Title: Dck Deoxycytidine kinase in Mus musculus [P43346]

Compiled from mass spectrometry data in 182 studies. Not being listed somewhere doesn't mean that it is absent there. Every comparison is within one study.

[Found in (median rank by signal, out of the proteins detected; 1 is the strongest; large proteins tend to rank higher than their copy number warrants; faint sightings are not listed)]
• bone marrow pro/pre-B cells; #790 of 4200 (1 study)
• pre-B cells; #710 of 3000 (2 studies, 620 to 800)
• thymus; #1200 of 7800 (3 studies, 590 to 1700)
• neural stem cells; #1500 of 6200 (2 studies)
• femur; #1600 of 6200 (1 study)
• forearm bone; #1600 of 6400 (1 study)
• spinal cord neural stem cells; #1500 of 5400 (1 study)
• pelvis; #1600 of 6100 (1 study)
• retinal progenitor cells; #1400 of 4700 (1 study)
• NCU10K cells; #1300 of 3600 (1 study)
• neocortex; #1600 of 5100 (1 study)
• neuroblastoma tumor; #2000 of 8200 (2 studies, 1800 to 2100)
• leukemia stem cells; #1700 of 6100 (2 studies, 860 to 2500)
• pancreatic epithelial cells; #1600 of 5400 (1 study)
• bone marrow; #1700 of 6200 (3 studies, 1500 to 1900)
• spleen; #2000 of 7800 (8 studies, middle half 1800 to 2800)
• bone marrow-derived macrophages; #1800 of 6200 (8 studies, middle half 1600 to 2100)
• spinal cord macrophages; #2100 of 8400 (1 study)
• CD4+ T cells; #2000 of 7100 (7 studies, 1600 to 4100)
• CGR8 cells; #1800 of 6000 (1 study)
• calvaria; #1600 of 4600 (1 study)
• somites; #2200 of 7500 (1 study)
• T cells; #2100 of 6800 (2 studies, 2000 to 2200)
• RAW264.7 cells (Mus musculus with Streptococcus suis); #1300 of 2800 (1 study)
• small cell lung cancer cells; #1900 of 5700 (1 study)
• spinal cord stem cell cultures; #2200 of 7700 (1 study)
• anterior presomitic mesoderm; #2300 of 7500 (1 study)
• Hoxb8-derived neutrophils; #1700 of 3900 (1 study)
• T-cell blasts; #1700 of 4100 (1 study)
• posterior presomitic mesoderm; #2400 of 7400 (1 study)
• immortalized bone marrow-derived macrophages; #1900 of 4400 (5 studies, 1400 to 4100)
• activated T cells; #1400 of 2300 (1 study)
• γδT17 cells; #2300 of 6100 (1 study)
• head; #2300 of 5800 (1 study)
• cytotoxic T cells; #2400 of 6600 (5 studies, 2400 to 2800)
• MutuDC cells; #2400 of 6400 (1 study)
• preosteoclasts; #2300 of 5600 (1 study)
• mIMCD-3 cells; #2200 of 5100 (2 studies, 1600 to 2800)
• Neuro-2a cells; #2700 of 7200 (2 studies, 1800 to 3600)
• lung adenocarcinoma cells; #2400 of 5500 (1 study)
• Hoxb8 progenitor cells; #2200 of 4800 (1 study)
• pancreatic cancer cells; #2800 of 7100 (1 study)
• NIH-3T3 cells; #2700 of 6800 (3 studies, 2500 to 4300)
• bone marrow monocytes; #2100 of 4100 (1 study)
• cardiac outflow tract; #2700 of 6200 (1 study)
• pluripotent stem cells; #2900 of 7000 (1 study)
• immortalized macrophages; #2400 of 4900 (1 study)
• GT1-7 cells; #2100 of 3700 (1 study)
• bone marrow inflammatory monocytes; #2900 of 6700 (1 study)
• activated splenocytes; #2600 of 5000 (1 study)
• splenic red pulp macrophages; #2900 of 6400 (1 study)
• embryonic stem cells; #2700 of 5600 (15 studies, middle half 2500 to 3500)
• muscle stem cells; #3000 of 6900 (1 study)
• embryonic cerebral cortex; #2900 of 6200 (2 studies, 2500 to 3200)
• embryonic fibroblasts; #3000 of 6500 (15 studies, middle half 2400 to 3600)
• CD8+ T cells; #3000 of 6800 (10 studies, middle half 2100 to 3400)
• RAW264.7 cells; #2700 of 5300 (3 studies, 2300 to 3200)
• lung neutrophils; #2300 of 3800 (1 study)
• spermatocytes; #3100 of 7000 (1 study)
• AML cells; #2900 of 5600 (1 study)
• lung tumor; #2600 of 4400 (1 study)
• Pfa1 cells; #2500 of 4100 (1 study)
• kidney medullary cells; #2500 of 4200 (1 study)
• CLU177 cells; #2500 of 4100 (1 study)
• B16-F10 cells; #3400 of 7400 (1 study)
• J774A.1 cells; #3100 of 5900 (1 study)
• BMA3.1A7 cells; #3000 of 5500 (1 study)
• spermatogonia; #3100 of 5900 (2 studies, 3000 to 3200)
• embryo; #3100 of 5700 (1 study)
• blastocyst; #3000 of 5200 (2 studies, 2600 to 3300)
• NSC-34 cells; #3300 of 6300 (1 study)
• ML-1 cells; #3500 of 7000 (1 study)
• Th17 cells; #3200 of 6000 (1 study)
• MH22a cells; #3400 of 6300 (1 study)
• tenocytes; #3300 of 6200 (1 study)
• hematopoietic progenitor cells; #3500 of 6600 (1 study)
• blood progenitor cells; #4000 of 8300 (1 study)
• blood myeloid cells; #3400 of 6000 (1 study)
• cultured microglia; #3700 of 7000 (1 study)
• MEF cells; #3200 of 5100 (1 study)
• B cells; #3700 of 6800 (2 studies, 3300 to 4200)
• microglia; #3900 of 7200 (4 studies, 3500 to 6600)
• C2C12 cells; #3600 of 6100 (2 studies, 3300 to 3900)
• activated B cells; #4100 of 7800 (2 studies, 3400 to 4700)
• Hepa 1-6 cells; #4100 of 7800 (1 study)
• Ba/F3 cells; #3400 of 5300 (2 studies, 2900 to 3800)
• pancreatic cancer organoids; #3400 of 5100 (1 study)
• IMG microglial cells; #4200 of 7700 (2 studies, 3900 to 4500)
• gastruloids; #3400 of 5000 (1 study)
• iKras PDAC cells; #3500 of 5100 (1 study)
• lymph node T cells; #4200 of 7000 (1 study)
• N9 microglia; #4000 of 6300 (1 study)
• peritoneal macrophages; #4200 of 6800 (1 study)
• Th2 cells; #4500 of 7200 (2 studies, 4000 to 4900)
• testis; #5400 of 9600 (2 studies, 5000 to 5800)
• kidney; #4700 of 6800 (1 study)
• retina; #5100 of 7700 (1 study)
• embryo head; #5100 of 7400 (1 study)

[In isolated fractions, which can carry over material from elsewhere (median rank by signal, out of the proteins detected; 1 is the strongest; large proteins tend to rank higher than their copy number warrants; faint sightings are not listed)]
• mesothelial cells, cytosol; #1100 of 4200 (1 study)
• bone marrow, cytoplasm; #1800 of 7300 (1 study)

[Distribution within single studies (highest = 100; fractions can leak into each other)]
• thymus 100, spleen 10
• microglia 100, cultured microglia 89, BV-2 cells 19
• bone marrow 100, spleen 86, small intestine 35, large intestine 25
• fractions of neural stem cells: cytosol 100, whole 43, nucleus 2

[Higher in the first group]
• CD19+ B cells sorted from lymph nodes of adult C57BL/6 mice | LPS and IL-4 (24 h) vs naive | 1.6× (n=3)
• splenic CD23+ B cells from mice, purified and stimulated in vitro | TLR9 ligand added vs none, in wild-type B cells stimulated with anti-IgM and anti-CD40 | 1.4× (n=4)
• B cells purified from lymph nodes of adult C57BL/6 mice | anti-IgM (40 h) vs naive | 1.6× (n=3)
• B cells purified from lymph nodes of adult C57BL/6 mice | anti-IgM + anti-CD40 (40 h) vs naive | 1.9× (n=3)
• B cells purified from lymph nodes of adult C57BL/6 mice | anti-IgM + anti-CD40 + IL-4 (40 h) vs naive | 1.7× (n=3)
• B cells purified from lymph nodes of adult C57BL/6 mice | anti-IgM + IL-4 (40 h) vs naive | 1.6× (n=3)
• bone marrow-derived macrophages from mice | LPS (24 h) vs untreated, wild type | 3× (n=3)
• bone marrow-derived macrophages from mice | LPS (48 h) vs untreated, wild type | 2.3× (n=3)
• bone marrow-derived macrophages differentiated in vitro with M-CSF from C57BL/6J mice | LPS (10 ng/ml, 24 h) vs untreated | 3.4× (n=4)
• activated OT-1 CD8 T cells expanded in culture from mouse lymph nodes, fixed and sorted by cell cycle phase | late G1 (high phospho-Rb) vs G0/early G1 (low phospho-Rb) | 1.5× (n=3)
• CD8+ T cells from wild-type mice | CD3/CD28 stimulation for 48 h vs not stimulated, Foxk1 knockout | 1.8× (n=4)
• primary hepatocytes isolated from mouse liver, cultured | Lrrc58 siRNA B vs scramble siRNA | 1.4× (n=5)
• neutrophils differentiated from mouse Hoxb8 cells for 4 days vs mouse Hoxb8 cell-derived progenitors, before differentiation | day 4 neutrophils vs day 0 progenitors, control cells | 1.7× (n=3)
• immortalized adult-derived mouse microglial (IMG) cells | LPS (24 h) vs untreated, in wild type cells | 1.7× (n=3)
• immortalized bone-marrow-derived macrophages from mice | Pam3CSK4 priming then transfected Kdo2-lipid A vs untreated | 1.7× (n=3)
• immortalized bone-marrow-derived macrophages from mice | Pam3CSK4 priming then transfected lipid IVa vs untreated | 1.5× (n=3)
• immortalized mouse macrophages with CRISPR MARCKS knockout | LPS (6 h) vs untreated, in MARCKS knockout cells | 1.8× (n=3)
• immortalized mouse macrophages with CRISPR MARCKS knockout | LPS (24 h) vs untreated, in MARCKS knockout cells | 1.6× (n=3)
• Lin-negative leukemia stem cells sorted from spleens of leukemic mice | Slc6a6 (TauT) knockout vs wild type | 1.6× (n=5)
• liver of male C57BL/6 mice | CCl4 vs olive oil control | 1.4× (n=3)
• cytoplasmic fraction of livers from 3-month-old C57BL/6 mice | hepatocyte-specific Atg7 knockout vs control | 4.7×
• macrophages differentiated in culture from mouse Hoxb8 progenitors with M-CSF | LPS (100 ng/ml, 24 h) vs untrained | 2.3× (n=4)
• macrophages differentiated in culture from mouse Hoxb8 progenitors with M-CSF | poly(I:C) (10 µg/ml, 24 h) vs untrained | 2.5× (n=4)
• CD11b-positive microglia isolated from cerebrum of mice | APP NL-G-F knock-in vs wild type, 12 months old | 22× (n=3)
• MutuDC dendritic cell line from mouse | CpG vs mock | 4.3× (n=3)
• MutuDC dendritic cell line from mouse | bafilomycin A1 vs mock | 1.7× (n=3)
• phagosomes isolated from RAW264.7 mouse macrophages | IFN-γ activation vs resting | quantified only in IFN-γ (n=3)

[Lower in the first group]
• splenic B cells from Cd23-cre mice activated for 24 h on CD40L-expressing feeder cells with IL-4 | Eif4a1 knockout vs wild type | 2.7× (n=3)
• primary B cells from mouse lymph nodes, activated in culture | rapamycin vs no rapamycin, both with anti-IgM + anti-CD40 + IL-4 | 4.3× (n=3)
• primary B cells from mouse lymph nodes | activated vs naive | 2.3× (n=3)
• B cells purified from lymph nodes of adult C57BL/6 mice | anti-CD40 (40 h) vs naive | 1.9× (n=3)
• mouse Ba/F3 cells expressing FLT3-ITD with the insertion in the juxtamembrane domain | quizartinib (24 h) vs untreated | 1.7× (n=4)
• mouse Ba/F3 cells expressing FLT3-ITD with the insertion in the tyrosine kinase domain | quizartinib (24 h) vs untreated | 1.6× (n=4)
• single pre-implantation mouse embryos | FOXO inhibitor vs none, both under mTOR inhibitor for 5 days | 2× (n=4)
• single pre-implantation mouse embryos | CPT1 inhibitor vs none, both under mTOR inhibitor for 5 days | 1.9× (n=4)
• bone marrow-derived macrophages differentiated in vitro with M-CSF from C57BL/6J mice | LPS plus dexamethasone vs LPS alone (24 h) | 1.7× (n=4)
• C2C12 mouse myoblast cells | Zbed6 knockout vs wild type | 1.6×
• primary CD4+ T cells from mice transduced with an empty vector | CD3/CD28 activation for 24 h vs non-stimulated, empty vector | 1.6× (n=4)
• primary CD4+ T cells from mice transduced with an empty vector | CD3/CD28 activation for 48 h vs non-stimulated, empty vector | 1.9× (n=4)
• mouse CD8 T cells activated and expanded in culture for 8 days | Dot1l knockout vs wild type | 1.6× (n=4)
• mouse embryonic fibroblasts and early iPSC colonies during reprogramming with Yamanaka factors | CYLD-deficient vs wild-type, day 3 of reprogramming | 2.9× (n=3)
• mouse embryonic fibroblasts and early iPSC colonies during reprogramming with Yamanaka factors | CYLD-deficient vs wild-type, day 4 of reprogramming | 2.1× (n=3)
• immortalized mouse embryonic fibroblasts | Clpp knockout plus Lonp1 knockdown vs control | 1.5× (n=3)
• mouse E14 embryonic stem cells | mTOR inhibitor (48 h) vs untreated | 2.1× (n=3)
• cytoplasmic fraction of livers from 3-month-old C57BL/6 mice | p62 T352A knock-in vs p62 wild type, both with hepatocyte Atg7 knockout | 5.3×
• cultured primary mouse mast cells | IgE, IL-4 and IL-33 vs untreated | 1.8× (n=4)
• mouse embryonic fibroblast (MEF) cells | osmotic stress (sucrose 450 mosm/L, 24 h) vs control medium, both Bpgm knockdown | 2.3× (n=5)
• neocortex lysate of CD-1 mice | E15.5 vs E14 | 2.7× (n=3)
• sorted male germ cells from mouse testis | zygotene vs leptotene spermatocytes | 15× (n=3)
• spleen of C57BL/6J mice | 4 weeks vs 1 week of age | 2.1× (n=10)
• spleen of C57BL/6J mice | 8 weeks vs 4 weeks of age | 1.5× (n=10)
• murine T cells | hypoxia vs normoxia, wild type | 1.8× (n=4)
• in vitro-expanded IL-17-producing γδ T cells from mouse lymph nodes | IL-1β and IL-23 (psoriatic) vs IL-7 alone (homeostatic) | 1.6× (n=12)

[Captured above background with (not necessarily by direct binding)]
• streptavidin pull-downs of biotin-tetrazine clicked proteins from mouse DC2.4 dendritic cells | 10 µM sterculic acid vs vehicle, no LPS | 3.2× (n=3)
• streptavidin pull-downs of biotin-tetrazine clicked proteins from mouse DC2.4 dendritic cells | 10 µM sterculic acid vs vehicle, both after 100 ng/mL LPS for 24 h | 13× (n=3)

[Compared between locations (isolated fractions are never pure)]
• mouse neural stem cells | nucleus vs whole cell input | 16× lower (n=4)
• mouse neural stem cells | nucleus vs cytosol | 42× lower (n=4)
• Mus musculus | pDC vs cDC2 | 2× lower (n=4)
• Mus musculus T-cell blasts | TIS vs parental cell lysate | 3.4× lower (n=3)
• Mus musculus T-cell blasts | exosomes vs parental cell lysate | 14× lower (n=3)
• Mus musculus T-cell blasts | exosomes vs parental cell lysate | 2.3× lower (n=3)
• Mus musculus | thymus vs spleen | 7.8× higher (n=3)

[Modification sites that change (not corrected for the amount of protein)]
• S11 phosphorylation (P43346): mouse Ba/F3 cells expressing FLT3-ITD with the insertion in the juxtamembrane domain | quizartinib (24 h) vs untreated | 2.1× lower (n=4)
• S11 phosphorylation (P43346): mouse NMuMG mammary epithelial cells stably expressing the indicated construct | Fgfr2 lacking exon 18 fused to Bicc1 vs full-length Fgfr2 fused to Bicc1 | 1.5× lower (n=3)
• S74 phosphorylation (P43346): mouse embryonic stem cells (E14TG2a) differentiated towards epiblast-like cells | 72 h of epiblast-like cell induction vs untreated | 3.5× lower (n=4)
• S74 phosphorylation (P43346): mouse embryonic stem cells grown in SILAC medium | cisplatin (5 µM, 4 h) vs untreated | 2× higher (n=6)
• S74 phosphorylation (P43346): mouse embryonic stem cells grown in SILAC medium | etoposide (0.5 µM, 4 h) vs untreated | 2.7× higher (n=2)
• S74 phosphorylation (UID21298): Xrcc5 (Ku80) knockout mouse IB10 embryonic stem cells | 1 Gy X-rays vs unirradiated, 0.5 h after irradiation, in Xrcc5 (Ku80) knockout cells | 1.8× higher (n=4)
• S74 phosphorylation (P43346): BRCA1-deficient KB1P mammary tumours of mice | 15 Gy irradiation vs no irradiation, PARPi-naive tumours | 2.5× higher (n=12)